XP_020940620.1 – leucine--tRNA ligase, cytoplasmic, Sus scrofa

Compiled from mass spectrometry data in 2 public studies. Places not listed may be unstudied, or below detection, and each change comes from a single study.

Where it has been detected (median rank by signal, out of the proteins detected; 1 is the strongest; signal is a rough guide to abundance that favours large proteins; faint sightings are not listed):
* muscle satellite cells; rank 420 of 2700 (1 study)
* skeletal muscle (thigh); rank 1100 of 1700 (1 study)
* skeletal muscle; rank 1300 of 2100 (1 study)